Os04g0619500 (OSJNBa0058K23.12 protein), Oryza sativa

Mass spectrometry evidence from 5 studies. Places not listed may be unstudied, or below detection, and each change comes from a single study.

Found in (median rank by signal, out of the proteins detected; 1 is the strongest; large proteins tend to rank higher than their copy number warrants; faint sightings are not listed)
* cultured cells	#980 of 1900 (1 study)
* seed	#2400 of 6000 (1 study)
* leaf	#3000 of 6800 (2 studies, 2400 to 3600)
* seedling	#2900 of 4200 (1 study)

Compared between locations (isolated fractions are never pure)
* seed vs leaf [Oryza sativa]: 3.4x higher (n=3)